Title: Rattus norvegicus Tubulin alpha-1B chain (Tuba1b)

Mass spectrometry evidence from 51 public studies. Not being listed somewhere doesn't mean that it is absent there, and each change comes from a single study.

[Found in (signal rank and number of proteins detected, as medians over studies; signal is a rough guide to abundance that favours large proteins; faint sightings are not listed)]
- neurointermediate lobe of pituitary | rank 2 of 7000 (1 study)
- cardiac fibroblasts | rank 2 of 2800 (1 study)
- neocortex | rank 3 of 3300 (1 study)
- spinal dorsal horn | rank 5 of 1700 (1 study)
- trigeminal ganglion | rank 11 of 4800 (1 study)
- RCS cells | rank 11 of 3400 (1 study)
- hippocampus | rank 11 of 3100 (7 studies, 2 to 2600)
- INS-1 cells | rank 14 of 5000 (1 study)
- astrocytes | rank 10 of 2200 (2 studies, 8 to 12)
- C6 cells | rank 7 of 770 (1 study)
- PC12 cells | rank 11 of 1900 (1 study)
- medial amygdala | rank 20 of 4500 (1 study)
- NR8383 cells | rank 12 of 1300 (1 study)
- NR8383 macrophages | rank 16 of 1300 (1 study)
- prostate | rank 30 of 3900 (1 study)
- cultured neuronal cells | rank 42 of 6300 (1 study)
- colon | rank 30 of 1800 (1 study)
- right atrium | rank 120 of 5700 (1 study)
- bronchoalveolar lavage fluid | rank 36 of 470 (1 study)
- left atrium | rank 130 of 5600 (1 study)
- R28 cells | rank 110 of 4200 (1 study)
- retina | rank 59 of 520 (2 studies, 6 to 110)
- heart ventricle | rank 160 of 2100 (1 study)
- left ventricle | rank 260 of 5400 (1 study)
- heart | rank 160 of 1900 (5 studies, 120 to 340)
- primary hepatocytes | rank 180 of 2200 (1 study)
- periodontal ligament | rank 57 of 190 (1 study)
- heart left ventricle | rank 290 of 2800 (3 studies, 210 to 320)
- right ventricle | rank 320 of 3200 (2 studies, 190 to 440)
- frontal cortex | rank 490 of 6700 (1 study)
- cortical neurons | rank 440 of 4700 (1 study)
- tendon | rank 130 of 220 (1 study)
- cochlea | rank 430 of 2000 (1 study)
- plantaris muscle | rank 410 of 1100 (1 study)
- visual cortex | rank 730 of 1900 (1 study)

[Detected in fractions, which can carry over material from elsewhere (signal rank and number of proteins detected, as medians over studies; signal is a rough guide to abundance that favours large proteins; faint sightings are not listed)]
- PC12 cells, culture medium | rank 12 of 1600 (2 studies, 6 to 17)
- brain, synaptic vesicles | rank 57 of 3200 (1 study)
- NR8383 cells, culture medium | rank 48 of 780 (1 study)
- adrenal cortex, extracellular matrix | rank 25 of 170 (1 study)
- cortical neurons, cell surface | rank 59 of 830 (1 study)
- NR8383 macrophages, culture medium | rank 51 of 540 (1 study)
- striatum, membranes | rank 370 of 2400 (1 study)
- frontal cortex, synaptosomes | rank 790 of 6700 (1 study)

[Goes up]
- myocardial infarction vs sham operation, 15 days after operation, in heart tissue of rats: 1.6x (n=3)
- 15 days vs day of myocardial infarction, untreated, in heart tissue of rats: 1.6x (n=3)

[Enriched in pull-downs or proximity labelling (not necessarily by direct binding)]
- HTT 1-502 (17Q)-HA pull-down vs empty vector pull-down, in tandem FLAG/HA affinity purifications from rat St14A striatal cells co-expressing FLAG-ubiquitin, formaldehyde cross-linked: 2.6x (n=6)

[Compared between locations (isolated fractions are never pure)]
- left atrium vs left ventricle, in heart tissue of rats: 1.6x higher (n=3)